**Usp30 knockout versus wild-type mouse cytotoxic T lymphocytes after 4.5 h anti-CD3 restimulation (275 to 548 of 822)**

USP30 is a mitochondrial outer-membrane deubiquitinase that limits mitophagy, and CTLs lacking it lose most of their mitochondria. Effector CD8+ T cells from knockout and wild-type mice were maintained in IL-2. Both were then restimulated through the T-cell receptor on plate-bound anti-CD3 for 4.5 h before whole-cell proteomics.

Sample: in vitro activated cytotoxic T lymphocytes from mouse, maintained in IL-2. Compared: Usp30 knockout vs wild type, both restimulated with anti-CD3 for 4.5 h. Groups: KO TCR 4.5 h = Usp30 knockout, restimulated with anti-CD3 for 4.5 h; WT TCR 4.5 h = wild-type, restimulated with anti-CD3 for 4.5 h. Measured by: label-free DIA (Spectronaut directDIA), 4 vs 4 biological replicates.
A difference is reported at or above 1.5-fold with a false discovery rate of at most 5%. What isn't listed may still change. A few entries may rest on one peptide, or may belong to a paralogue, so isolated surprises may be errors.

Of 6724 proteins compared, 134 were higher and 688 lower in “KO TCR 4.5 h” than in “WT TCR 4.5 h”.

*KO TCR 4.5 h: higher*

| gene name | protein name | factor | same direction in | q |
| --- | --- | --- | --- | --- |
| Arhgap25 | Rho GTPase-activating protein 25 | 1.5× | 4/4 | 0.001 |
| Tprn | Taperin | 1.5× | 4/4 | 0.005 |

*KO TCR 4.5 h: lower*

| gene | description | factor | same direction in | q |
| --- | --- | --- | --- | --- |
| Mpp2 | MAGUK p55 subfamily member 2 | 4.6× | 3/3 | 0.003 |
| Tomm6 | Mitochondrial import receptor subunit TOM6 homolog | 4.6× | 3/3 | 0.007 |
| Pdk1 | [Pyruvate dehydrogenase (acetyl-transferring)] kinase isozyme 1, mitochondrial | 4.6× | 4/4 | 9e-06 |
| Ndufs6 | NADH dehydrogenase [ubiquinone] iron-sulfur protein 6, mitochondrial | 4.6× | 4/4 | 0.0002 |
| Mrpl44 | Large ribosomal subunit protein mL44 | 4.6× | 4/4 | 2e-06 |
| Slc25a22 | Mitochondrial glutamate carrier 1 | 4.5× | 4/4 | 8e-06 |
| Nme4 | Nucleoside diphosphate kinase, mitochondrial | 4.5× | 4/4 | 0.0001 |
| Apool | MICOS complex subunit Mic27 | 4.5× | 4/4 | 5e-05 |
| Mrps27 | Small ribosomal subunit protein mS27 | 4.5× | 4/4 | 7e-06 |
| Phb2 | Prohibitin-2 | 4.5× | 4/4 | 5e-07 |
| Cox7c | Cytochrome c oxidase subunit 7C, mitochondrial | 4.5× | 4/4 | 0.04 |
| Tufm | Elongation factor Tu, mitochondrial | 4.5× | 4/4 | 3e-07 |
| Mrpl17 | Large ribosomal subunit protein bL17m | 4.5× | 4/4 | 2e-05 |
| Tmlhe | Trimethyllysine dioxygenase, mitochondrial | 4.5× | 4/4 | 0.0005 |
| Cbr4 | 3-oxoacyl-[acyl-carrier-protein] reductase | 4.5× | 4/4 | 0.002 |
| Mrpl47 | Large ribosomal subunit protein uL29m | 4.4× | 4/4 | 8e-07 |
| Acad9 | Complex I assembly factor ACAD9, mitochondrial | 4.4× | 4/4 | 3e-07 |
| Me2 | NAD-dependent malic enzyme, mitochondrial | 4.4× | 4/4 | 8e-07 |
| Atp5mg | ATP synthase F(0) complex subunit g, mitochondrial | 4.4× | 4/4 | 8e-06 |
| Cyc1 | Cytochrome c1, heme protein, mitochondrial | 4.4× | 4/4 | 2e-05 |
| Atp5if1 | ATPase inhibitor, mitochondrial | 4.3× | 4/4 | 0.0009 |
| Acp6 | Lysophosphatidic acid phosphatase type 6 | 4.3× | 4/4 | 8e-05 |
| Me1 | NADP-dependent malic enzyme | 4.3× | 4/4 | 8e-05 |
| Il10 | Interleukin-10 | 4.3× | 4/4 | 0.0004 |
| Suclg1 | Succinate--CoA ligase [ADP/GDP-forming] subunit alpha, mitochondrial | 4.2× | 4/4 | 4e-06 |
| Mrpl37 | Large ribosomal subunit protein mL37 | 4.2× | 4/4 | 2e-06 |
| Atp5mf | ATP synthase F(0) complex subunit f, mitochondrial | 4.2× | 4/4 | 4e-06 |
| Slc25a4 | ADP/ATP translocase 1 | 4.2× | 4/4 | 1e-06 |
| Ptcd3 | Small ribosomal subunit protein mS39 | 4.2× | 4/4 | 4e-07 |
| Mrpl20 | Large ribosomal subunit protein bL20m | 4.1× | 4/4 | 5e-06 |
| Mrpl50 | Large ribosomal subunit protein mL50 | 4.1× | 4/4 | 3e-05 |
| Wars2 | Tryptophan--tRNA ligase, mitochondrial | 4.1× | 2/2 | 0.02 |
| Poldip2 | Polymerase delta-interacting protein 2 | 4.1× | 4/4 | 1e-06 |
| Uqcrq | Cytochrome b-c1 complex subunit 8 | 4.1× | 4/4 | 4e-06 |
| Tomm40 | Mitochondrial import receptor subunit TOM40 homolog | 4.1× | 4/4 | 3e-07 |
| Clpb | Mitochondrial disaggregase | 4.1× | 4/4 | 0.0002 |
| Afg3l1 | Mitochondrial inner membrane m-AAA protease component AFG3L1 | 4.1× | 4/4 | 8e-06 |
| Lyrm7 | Complex III assembly factor LYRM7 | 4.1× | 4/4 | 5e-05 |
| Hccs | Holocytochrome c-type synthase | 4.1× | 4/4 | 1e-06 |
| Cyp2s1 | Cytochrome P450 2S1 | 4.1× | 4/4 | 0.02 |
| Mcat | Malonyl-CoA-acyl carrier protein transacylase, mitochondrial | 4× | 4/4 | 0.0003 |
| Uqcrb | Cytochrome b-c1 complex subunit 7 | 4× | 4/4 | 7e-07 |
| Tefm | Transcription elongation factor, mitochondrial | 4× | 4/4 | 0.0001 |
| Ndufb6 | NADH dehydrogenase [ubiquinone] 1 beta subcomplex subunit 6 | 4× | 4/4 | 8e-05 |
| Hsd17b8 | (3R)-3-hydroxyacyl-CoA dehydrogenase | 4× | 4/4 | 2e-05 |
| Mrpl46 | Large ribosomal subunit protein mL46 | 4× | 4/4 | 4e-05 |
| Mrps22 | Small ribosomal subunit protein mS22 | 4× | 4/4 | 7e-07 |
| Mrps31 | Small ribosomal subunit protein mS31 | 4× | 4/4 | 2e-05 |
| Coq5 | 2-methoxy-6-polyprenyl-1,4-benzoquinol methylase, mitochondrial | 4× | 4/4 | 0.0001 |
| Phb1 | Prohibitin 1 | 4× | 4/4 | 3e-07 |
| Macrod1 | ADP-ribose glycohydrolase MACROD1 | 4× | 4/4 | 0.0009 |
| Ndufaf4 | NADH dehydrogenase [ubiquinone] 1 alpha subcomplex assembly factor 4 | 4× | 4/4 | 8e-05 |
| Uqcr10 | Cytochrome b-c1 complex subunit 9 | 3.9× | 4/4 | 5e-06 |
| Mrpl12 | Large ribosomal subunit protein bL12m | 3.9× | 4/4 | 5e-07 |
| Mrpl10 | Large ribosomal subunit protein uL10m | 3.9× | 4/4 | 9e-05 |
| Abhd10 | Palmitoyl-protein thioesterase ABHD10, mitochondrial | 3.9× | 4/4 | 0.002 |
| Sco1 | Protein SCO1 homolog, mitochondrial | 3.9× | 4/4 | 0.004 |
| Gpam | Glycerol-3-phosphate acyltransferase 1, mitochondrial | 3.9× | 4/4 | 0.001 |
| Ndufb9 | NADH dehydrogenase [ubiquinone] 1 beta subcomplex subunit 9 | 3.9× | 4/4 | 1e-05 |
| Cox5a | Cytochrome c oxidase subunit 5A, mitochondrial | 3.9× | 4/4 | 0.008 |
| Ndufs3 | NADH dehydrogenase [ubiquinone] iron-sulfur protein 3, mitochondrial | 3.9× | 4/4 | 3e-07 |
| Pgam5 | Serine/threonine-protein phosphatase PGAM5, mitochondrial | 3.9× | 4/4 | 3e-07 |
| Acadm | Medium-chain specific acyl-CoA dehydrogenase, mitochondrial | 3.9× | 4/4 | 7e-07 |
| Ndufa4 | Cytochrome c oxidase subunit NDUFA4 | 3.9× | 4/4 | 3e-05 |
| Ndufs7 | NADH dehydrogenase [ubiquinone] iron-sulfur protein 7, mitochondrial | 3.9× | 4/4 | 9e-06 |
| Timm23 | Mitochondrial import inner membrane translocase subunit Tim23 | 3.8× | 4/4 | 8e-06 |
| Atp5f1a | ATP synthase F(1) complex subunit alpha, mitochondrial | 3.8× | 4/4 | 5e-07 |
| Pdk3 | [Pyruvate dehydrogenase (acetyl-transferring)] kinase isozyme 3, mitochondrial | 3.8× | 4/4 | 6e-06 |
| Ndufa11 | NADH dehydrogenase [ubiquinone] 1 alpha subcomplex subunit 11 | 3.8× | 4/4 | 1e-05 |
| Acadl | Long-chain specific acyl-CoA dehydrogenase, mitochondrial | 3.8× | 4/4 | 1e-06 |
| Gcdh | Glutaryl-CoA dehydrogenase, mitochondrial | 3.8× | 4/4 | 0.0003 |
| Fdxr | NADPH:adrenodoxin oxidoreductase, mitochondrial | 3.8× | 4/4 | 4e-06 |
| Atp5f1c | ATP synthase F(1) complex subunit gamma, mitochondrial | 3.8× | 4/4 | 6e-07 |
| Ndufa10 | NADH dehydrogenase [ubiquinone] 1 alpha subcomplex subunit 10, mitochondrial | 3.8× | 4/4 | 4e-07 |
| Ndufb4 | NADH dehydrogenase [ubiquinone] 1 beta subcomplex subunit 4 | 3.8× | 4/4 | 2e-06 |
| Slc25a13 | Electrogenic aspartate/glutamate antiporter SLC25A13, mitochondrial | 3.8× | 4/4 | 9e-07 |
| Ndufb7 | NADH dehydrogenase [ubiquinone] 1 beta subcomplex subunit 7 | 3.8× | 4/4 | 0.002 |
| S100a4 | Protein S100-A4 | 3.8× | 4/4 | 0.0002 |
| Atp5pf | ATP synthase peripheral stalk subunit F6, mitochondrial | 3.8× | 4/4 | 0.004 |
| Timm22 | Mitochondrial import inner membrane translocase subunit Tim22 | 3.8× | 4/4 | 6e-05 |
| Txnip | Thioredoxin-interacting protein | 3.8× | 4/4 | 0.004 |
| Dnajc19 | Mitochondrial import inner membrane translocase subunit TIM14 | 3.8× | 4/4 | 0.0001 |
| Slc25a32 | Solute carrier family 25 member 32 | 3.8× | 4/4 | 0.0006 |
| Stoml2 | Stomatin-like protein 2, mitochondrial | 3.7× | 4/4 | 2e-06 |
| Coq7 | NADPH-dependent 3-demethoxyubiquinone 3-hydroxylase, mitochondrial | 3.7× | 4/4 | 3e-05 |
| Agk | Acylglycerol kinase, mitochondrial | 3.7× | 4/4 | 7e-07 |
| Mrps6 | Small ribosomal subunit protein bS6m | 3.7× | 4/4 | 5e-05 |
| Shmt2 | Serine hydroxymethyltransferase, mitochondrial | 3.7× | 4/4 | 3e-07 |
| Atp5pb | ATP synthase peripheral stalk subunit b, mitochondrial | 3.7× | 4/4 | 0.0001 |
| Timm50 | Mitochondrial import inner membrane translocase subunit TIM50 | 3.7× | 4/4 | 2e-06 |
| Gatd3 | Glutamine amidotransferase-like class 1 domain-containing protein 3, mitochondrial | 3.7× | 4/4 | 1e-06 |
| Pc | Pyruvate carboxylase, mitochondrial | 3.7× | 4/4 | 3e-06 |
| Mto1 | 5-taurinomethyluridine-[tRNA] synthase subunit MTO1, mitochondrial | 3.7× | 2/2 | 0.004 |
| C1qbp | Complement component 1 Q subcomponent-binding protein, mitochondrial | 3.7× | 4/4 | 2e-06 |
| Nmes1 | Normal mucosa of esophagus-specific gene 1 protein | 3.6× | 4/4 | 8e-05 |
| Apoo | MICOS complex subunit Mic26 | 3.6× | 4/4 | 8e-06 |
| Ptges2 | Prostaglandin E synthase 2 | 3.6× | 4/4 | 6e-05 |
| Afg3l2 | Mitochondrial inner membrane m-AAA protease component AFG3L2 | 3.6× | 4/4 | 6e-05 |
| Slirp | SRA stem-loop-interacting RNA-binding protein, mitochondrial | 3.6× | 4/4 | 0.03 |
| Mtatp8 | ATP synthase F(0) complex subunit 8 | 3.6× | 4/4 | 0.01 |
| Mtarc2 | Mitochondrial amidoxime reducing component 2 | 3.6× | 4/4 | 5e-07 |
| Cs | Citrate synthase, mitochondrial | 3.6× | 4/4 | 3e-07 |
| Mrpl21 | Large ribosomal subunit protein bL21m | 3.6× | 4/4 | 7e-07 |
| Cpox | Oxygen-dependent coproporphyrinogen-III oxidase, mitochondrial | 3.6× | 4/4 | 0.001 |
| Fundc2 | FUN14 domain-containing protein 2 | 3.6× | 4/4 | 6e-05 |
| Mrps23 | Small ribosomal subunit protein mS23 | 3.6× | 4/4 | 1e-06 |
| Timm10 | Mitochondrial import inner membrane translocase subunit Tim10 | 3.6× | 4/4 | 0.002 |
| Ssbp1 | Single-stranded DNA-binding protein, mitochondrial | 3.6× | 4/4 | 3e-06 |
| Rpusd3 | Mitochondrial mRNA pseudouridine synthase Rpusd3 | 3.6× | 3/3 | 0.003 |
| Gcsh | Glycine cleavage system H protein, mitochondrial | 3.6× | 4/4 | 0.0002 |
| Ndufa3 | NADH dehydrogenase [ubiquinone] 1 alpha subcomplex subunit 3 | 3.6× | 4/4 | 0.007 |
| Mrps30 | Large ribosomal subunit protein mL65 | 3.6× | 4/4 | 2e-05 |
| Mrpl38 | Large ribosomal subunit protein mL38 | 3.6× | 4/4 | 8e-05 |
| Lta | Lymphotoxin-alpha | 3.5× | 4/4 | 8e-06 |
| Kgd4 | Alpha-ketoglutarate dehydrogenase component 4 | 3.5× | 4/4 | 9e-06 |
| Plod2 | Procollagen-lysine,2-oxoglutarate 5-dioxygenase 2 | 3.5× | 4/4 | 0.001 |
| Bdh1 | D-beta-hydroxybutyrate dehydrogenase, mitochondrial | 3.5× | 4/4 | 0.003 |
| Atp5po | ATP synthase peripheral stalk subunit OSCP, mitochondrial | 3.5× | 4/4 | 2e-06 |
| Uqcr11 | Cytochrome b-c1 complex subunit 10 | 3.5× | 4/4 | 0.0001 |
| Mindy2 | Ubiquitin carboxyl-terminal hydrolase MINDY-2 | 3.5× | 4/4 | 0.03 |
| Hint2 | Adenosine 5'-monophosphoramidase HINT2 | 3.5× | 4/4 | 0.0003 |
| Sfxn1 | Sideroflexin-1 | 3.5× | 4/4 | 8e-06 |
| Pars2 | Probable proline--tRNA ligase, mitochondrial | 3.5× | 4/4 | 0.006 |
| Ccl1 | C-C motif chemokine 1 | 3.4× | 4/4 | 0.007 |
| Timm13 | Mitochondrial import inner membrane translocase subunit Tim13 | 3.4× | 4/4 | 1e-05 |
| Acadsb | Short/branched chain specific acyl-CoA dehydrogenase, mitochondrial | 3.4× | 4/4 | 0.002 |
| Spats2 | Spermatogenesis-associated serine-rich protein 2 | 3.4× | 4/4 | 0.0001 |
| Tamm41 | Phosphatidate cytidylyltransferase, mitochondrial | 3.4× | 4/4 | 2e-05 |
| Isca2 | Iron-sulfur cluster assembly 2 homolog, mitochondrial | 3.4× | 4/4 | 8e-05 |
| Antkmt | Adenine nucleotide translocase lysine N-methyltransferase | 3.4× | 4/4 | 4e-05 |
| Pitrm1 | Presequence protease, mitochondrial | 3.4× | 4/4 | 0.0003 |
| Dlst | Dihydrolipoyllysine-residue succinyltransferase component of 2-oxoglutarate dehydrogenase complex, mitochondrial | 3.4× | 4/4 | 3e-07 |
| Gfm2 | Ribosome-releasing factor 2, mitochondrial | 3.4× | 4/4 | 3e-05 |
| Ndufa6 | NADH dehydrogenase [ubiquinone] 1 alpha subcomplex subunit 6 | 3.4× | 4/4 | 2e-05 |
| Surf1 | Surfeit locus protein 1 | 3.3× | 4/4 | 4e-05 |
| Slc25a5 | ADP/ATP translocase 2 | 3.3× | 4/4 | 7e-07 |
| Foxred1 | FAD-dependent oxidoreductase domain-containing protein 1 | 3.3× | 3/3 | 0.007 |
| Pdha1 | Pyruvate dehydrogenase E1 component subunit alpha, somatic form, mitochondrial | 3.3× | 4/4 | 5e-07 |
| Mrm1 | rRNA methyltransferase 1, mitochondrial | 3.3× | 3/3 | 0.0008 |
| Sdhaf1 | Succinate dehydrogenase assembly factor 1, mitochondrial | 3.3× | 2/2 | 0.005 |
| Mrps26 | Small ribosomal subunit protein mS26 | 3.3× | 4/4 | 8e-06 |
| Cox15 | Heme A synthase COX15 | 3.3× | 4/4 | 0.0001 |
| Dlat | Dihydrolipoyllysine-residue acetyltransferase component of pyruvate dehydrogenase complex, mitochondrial | 3.3× | 4/4 | 7e-07 |
| Idh3g | Isocitrate dehydrogenase [NAD] subunit gamma 1, mitochondrial | 3.3× | 4/4 | 2e-05 |
| Sucla2 | Succinate--CoA ligase [ADP-forming] subunit beta, mitochondrial | 3.3× | 4/4 | 9e-07 |
| Fam136a | Protein FAM136A | 3.3× | 4/4 | 3e-06 |
| Letmd1 | LETM1 domain-containing protein 1 | 3.3× | 3/3 | 0.02 |
| Dap3 | Small ribosomal subunit protein mS29 | 3.3× | 4/4 | 2e-06 |
| Htra2 | Serine protease HTRA2, mitochondrial | 3.3× | 4/4 | 7e-06 |
| Sdha | Succinate dehydrogenase [ubiquinone] flavoprotein subunit, mitochondrial | 3.3× | 4/4 | 7e-07 |
| Oxsm | 3-oxoacyl-[acyl-carrier-protein] synthase, mitochondrial | 3.3× | 4/4 | 0.04 |
| Acaa2 | 3-ketoacyl-CoA thiolase, mitochondrial | 3.3× | 4/4 | 8e-07 |
| Slc25a24 | Mitochondrial adenyl nucleotide antiporter SLC25A24 | 3.3× | 4/4 | 5e-06 |
| Ecsit | Evolutionarily conserved signaling intermediate in Toll pathway, mitochondrial | 3.3× | 4/4 | 8e-06 |
| Ndufa9 | NADH dehydrogenase [ubiquinone] 1 alpha subcomplex subunit 9, mitochondrial | 3.3× | 4/4 | 2e-06 |
| Sars2 | Serine--tRNA ligase, mitochondrial | 3.3× | 4/4 | 6e-05 |
| Tars2 | Threonine--tRNA ligase, mitochondrial | 3.3× | 4/4 | 0.0004 |
| Dock1 | Dedicator of cytokinesis protein 1 | 3.3× | 4/4 | 5e-05 |
| Atp5pd | ATP synthase peripheral stalk subunit d, mitochondrial | 3.2× | 4/4 | 1e-06 |
| Cdkn2a | Tumor suppressor ARF | 3.2× | 4/4 | 0.03 |
| Slc25a3 | Solute carrier family 25 member 3 | 3.2× | 4/4 | 5e-07 |
| Mrpl2 | Large ribosomal subunit protein uL2m | 3.2× | 4/4 | 0.0003 |
| Ndufs5 | NADH dehydrogenase [ubiquinone] iron-sulfur protein 5 | 3.2× | 4/4 | 5e-05 |
| St6gal1 | Beta-galactoside alpha-2,6-sialyltransferase 1 | 3.2× | 4/4 | 0.009 |
| Cisd1 | CDGSH iron-sulfur domain-containing protein 1 | 3.2× | 4/4 | 2e-05 |
| Tnfsf9 | Tumor necrosis factor ligand superfamily member 9 | 3.2× | 4/4 | 0.004 |
| Cyp11a1 | Cholesterol side-chain cleavage enzyme, mitochondrial | 3.2× | 4/4 | 0.002 |
| Hsd17b10 | 3-hydroxyacyl-CoA dehydrogenase type-2 | 3.2× | 4/4 | 0.005 |
| Slc25a17 | Peroxisomal membrane protein PMP34 | 3.1× | 4/4 | 0.0004 |
| Echs1 | Enoyl-CoA hydratase, mitochondrial | 3.1× | 4/4 | 2e-05 |
| Ndufv2 | NADH dehydrogenase [ubiquinone] flavoprotein 2, mitochondrial | 3.1× | 4/4 | 1e-05 |
| Mrpl4 | Large ribosomal subunit protein uL4m | 3.1× | 4/4 | 3e-05 |
| Diablo | Diablo IAP-binding mitochondrial protein | 3.1× | 4/4 | 0.0003 |
| Atp5f1e | ATP synthase F(1) complex subunit epsilon, mitochondrial | 3.1× | 4/4 | 2e-05 |
| Rhot1 | Mitochondrial Rho GTPase 1 | 3.1× | 4/4 | 0.0002 |
| Gatb | Glutamyl-tRNA(Gln) amidotransferase subunit B, mitochondrial | 3.1× | 4/4 | 0.0003 |
| Coa6 | Cytochrome c oxidase assembly factor 6 homolog | 3.1× | 4/4 | 0.0008 |
| Sfxn2 | Sideroflexin-2 | 3.1× | 4/4 | 0.0002 |
| Lrpprc | Leucine-rich PPR motif-containing protein, mitochondrial | 3.1× | 4/4 | 8e-06 |
| Ndufa5 | NADH dehydrogenase [ubiquinone] 1 alpha subcomplex subunit 5 | 3.1× | 4/4 | 2e-05 |
| Acot9 | Acyl-coenzyme A thioesterase 9, mitochondrial | 3.1× | 4/4 | 0.0002 |
| Etfdh | Electron transfer flavoprotein-ubiquinone oxidoreductase, mitochondrial | 3.1× | 4/4 | 2e-05 |
| Synj2bp | Synaptojanin-2-binding protein | 3.1× | 4/4 | 0.0004 |
| Uqcrfs1 | Cytochrome b-c1 complex subunit Rieske, mitochondrial | 3.1× | 4/4 | 0.0002 |
| Slc25a12 | Electrogenic aspartate/glutamate antiporter SLC25A12, mitochondrial | 3.1× | 4/4 | 1e-06 |
| Lyrm4 | LYR motif-containing protein 4 | 3× | 4/4 | 0.0005 |
| Pmpcb | Mitochondrial-processing peptidase subunit beta | 3× | 4/4 | 2e-06 |
| Ppox | Protoporphyrinogen oxidase | 3× | 4/4 | 0.0003 |
| Slc25a11 | Mitochondrial 2-oxoglutarate/malate carrier protein | 3× | 4/4 | 1e-05 |
| Atp5f1d | ATP synthase F(1) complex subunit delta, mitochondrial | 3× | 4/4 | 8e-05 |
| Maip1 | m-AAA protease-interacting protein 1, mitochondrial | 3× | 4/4 | 0.002 |
| Mrps10 | Small ribosomal subunit protein uS10m | 3× | 4/4 | 0.0001 |
| Sepsecs | O-phosphoseryl-tRNA(Sec) selenium transferase | 3× | 4/4 | 1e-06 |
| Tbrg4 | FAST kinase domain-containing protein 4 | 3× | 4/4 | 0.006 |
| Ifitm1 | Interferon-induced transmembrane protein 1 | 3× | 4/4 | 8e-05 |
| Dhodh | Dihydroorotate dehydrogenase (quinone), mitochondrial | 2.9× | 4/4 | 0.0006 |
| Tspo | Translocator protein | 2.9× | 4/4 | 7e-05 |
| Acad8 | Isobutyryl-CoA dehydrogenase, mitochondrial | 2.9× | 4/4 | 0.01 |
| Ndufa12 | NADH dehydrogenase [ubiquinone] 1 alpha subcomplex subunit 12 | 2.9× | 4/4 | 0.003 |
| Hadhb | Trifunctional enzyme subunit beta, mitochondrial | 2.9× | 4/4 | 2e-06 |
| Mrpl57 | Large ribosomal subunit protein mL63 | 2.9× | 3/3 | 0.006 |
| Ndufv1 | NADH dehydrogenase [ubiquinone] flavoprotein 1, mitochondrial | 2.9× | 4/4 | 1e-06 |
| Mrpl16 | Large ribosomal subunit protein uL16m | 2.9× | 4/4 | 2e-05 |
| Ccdc51 | Mitochondrial potassium channel | 2.9× | 4/4 | 0.01 |
| Nfs1 | Cysteine desulfurase | 2.9× | 4/4 | 0.0003 |
| Pnpt1 | Polyribonucleotide nucleotidyltransferase 1, mitochondrial | 2.9× | 4/4 | 9e-05 |
| Idh3a | Isocitrate dehydrogenase [NAD] subunit alpha, mitochondrial | 2.9× | 4/4 | 7e-06 |
| Ndufaf7 | Protein arginine methyltransferase NDUFAF7, mitochondrial | 2.9× | 4/4 | 0.0006 |
| Mrpl53 | Large ribosomal subunit protein mL53 | 2.9× | 4/4 | 7e-05 |
| Mrps28 | Small ribosomal subunit protein bS1m | 2.9× | 4/4 | 5e-05 |
| Pmpca | Mitochondrial-processing peptidase subunit alpha | 2.8× | 4/4 | 3e-06 |
| Ogdh | 2-oxoglutarate dehydrogenase complex component E1 | 2.8× | 4/4 | 3e-07 |
| Supv3l1 | ATP-dependent RNA helicase SUPV3L1, mitochondrial | 2.8× | 4/4 | 2e-05 |
| Cox17 | Cytochrome c oxidase copper chaperone | 2.8× | 4/4 | 0.03 |
| Pccb | Propionyl-CoA carboxylase beta chain, mitochondrial | 2.8× | 4/4 | 0.0003 |
| Chchd3 | MICOS complex subunit Mic19 | 2.8× | 4/4 | 5e-05 |
| Nt5dc3 | 5'-nucleotidase domain-containing protein 3 | 2.8× | 4/4 | 0.01 |
| Fars2 | Phenylalanine--tRNA ligase, mitochondrial | 2.8× | 4/4 | 0.007 |
| Ppif | Peptidyl-prolyl cis-trans isomerase F, mitochondrial | 2.8× | 4/4 | 6e-05 |
| Gpd2 | Glycerol-3-phosphate dehydrogenase, mitochondrial | 2.8× | 4/4 | 4e-06 |
| Slc25a20 | Mitochondrial carnitine/acylcarnitine carrier protein | 2.8× | 4/4 | 0.0002 |
| Slc2a3 | Solute carrier family 2, facilitated glucose transporter member 3 | 2.7× | 4/4 | 6e-05 |
| Ube3b | Ubiquitin-protein ligase E3B | 2.7× | 4/4 | 6e-05 |
| Acat1 | Acetyl-CoA acetyltransferase, mitochondrial | 2.7× | 4/4 | 2e-06 |
| Gls | Glutaminase kidney isoform, mitochondrial | 2.7× | 4/4 | 2e-06 |
| Clpp | ATP-dependent Clp protease proteolytic subunit, mitochondrial | 2.7× | 4/4 | 0.0004 |
| Immt | MICOS complex subunit Mic60 | 2.7× | 4/4 | 4e-07 |
| Fahd2a | Oxaloacetate tautomerase Fahd2a, mitochondrial | 2.7× | 4/4 | 3e-05 |
| Mrps16 | Small ribosomal subunit protein bS16m | 2.7× | 4/4 | 1e-05 |
| Acads | Short-chain specific acyl-CoA dehydrogenase, mitochondrial | 2.7× | 4/4 | 2e-06 |
| Fads2 | Acyl-CoA 6-desaturase | 2.7× | 4/4 | 0.01 |
| Hmgcl | Hydroxymethylglutaryl-CoA lyase, mitochondrial | 2.7× | 4/4 | 0.0005 |
| Xcl1 | Lymphotactin | 2.7× | 4/4 | 0.01 |
| Slc25a51 | Mitochondrial nicotinamide adenine dinucleotide transporter SLC25A51 | 2.7× | 4/4 | 0.0009 |
| Timm44 | Mitochondrial import inner membrane translocase subunit TIM44 | 2.7× | 4/4 | 6e-05 |
| Txn2 | Thioredoxin, mitochondrial | 2.7× | 4/4 | 0.0001 |
| Sfxn3 | Sideroflexin-3 | 2.7× | 4/4 | 0.001 |
| Mtnd1 | NADH-ubiquinone oxidoreductase chain 1 | 2.7× | 4/4 | 0.001 |
| Iars2 | Isoleucine--tRNA ligase, mitochondrial | 2.7× | 4/4 | 2e-06 |
| Mrpl45 | Large ribosomal subunit protein mL45 | 2.7× | 4/4 | 2e-05 |
| Mrpl18 | Large ribosomal subunit protein uL18m | 2.7× | 4/4 | 1e-05 |
| Gatm | Glycine amidinotransferase, mitochondrial | 2.7× | 4/4 | 9e-05 |
| Hspd1 | 60 kDa heat shock protein, mitochondrial | 2.7× | 4/4 | 5e-07 |
| Eci1 | Enoyl-CoA delta isomerase 1, mitochondrial | 2.7× | 4/4 | 8e-06 |
| Ivd | Isovaleryl-CoA dehydrogenase, mitochondrial | 2.7× | 4/4 | 0.0008 |
| Tjp1 | Tight junction protein 1 | 2.7× | 4/4 | 0.008 |
| Bcam | Basal cell adhesion molecule | 2.7× | 3/3 | 0.02 |
| Aifm1 | Apoptosis-inducing factor 1, mitochondrial | 2.6× | 4/4 | 8e-06 |
| Mfn2 | Mitofusin-2 | 2.6× | 4/4 | 5e-05 |
| Micos10 | MICOS complex subunit Mic10 | 2.6× | 4/4 | 0.002 |
| Tnfrsf1b | Tumor necrosis factor receptor superfamily member 1B | 2.6× | 4/4 | 0.0005 |
| Suox | Sulfite oxidase, mitochondrial | 2.6× | 4/4 | 0.03 |
| Tfam | Transcription factor A, mitochondrial | 2.6× | 4/4 | 0.0004 |
| Il3 | Interleukin-3 | 2.6× | 4/4 | 0.02 |
| Aco2 | Aconitate hydratase, mitochondrial | 2.6× | 4/4 | 3e-06 |
| Ociad1 | OCIA domain-containing protein 1 | 2.6× | 4/4 | 8e-06 |
| Mrpl19 | Large ribosomal subunit protein bL19m | 2.6× | 4/4 | 0.0008 |
| Glud1 | Glutamate dehydrogenase 1, mitochondrial | 2.6× | 4/4 | 8e-07 |
| Acot13 | Acyl-coenzyme A thioesterase 13 | 2.6× | 4/4 | 0.0001 |
| Vdac2 | Non-selective voltage-gated ion channel VDAC2 | 2.6× | 4/4 | 1e-06 |
| Oat | Ornithine aminotransferase, mitochondrial | 2.6× | 4/4 | 2e-06 |
| Csrp2 | Cysteine and glycine-rich protein 2 | 2.6× | 4/4 | 0.0008 |
| Krt8 | Keratin, type II cytoskeletal 8 | 2.6× | 4/4 | 0.03 |
| Pdhb | Pyruvate dehydrogenase E1 component subunit beta, mitochondrial | 2.6× | 4/4 | 1e-05 |
| Samm50 | Sorting and assembly machinery component 50 homolog | 2.6× | 4/4 | 1e-06 |
| Mipep | Mitochondrial intermediate peptidase | 2.6× | 4/4 | 0.007 |
| Dbt | Lipoamide acyltransferase component of branched-chain alpha-keto acid dehydrogenase complex, mitochondrial | 2.6× | 4/4 | 0.003 |
| Slc25a10 | Mitochondrial dicarboxylate carrier | 2.6× | 4/4 | 0.02 |
| Atad3a | ATPase family AAA domain-containing protein 3A | 2.6× | 4/4 | 3e-07 |
| Arr3 | Arrestin-C | 2.5× | 4/4 | 0.04 |
| Ndufb8 | NADH dehydrogenase [ubiquinone] 1 beta subcomplex subunit 8, mitochondrial | 2.5× | 3/3 | 0.02 |
| Clec2d | C-type lectin domain family 2 member D | 2.5× | 4/4 | 0.01 |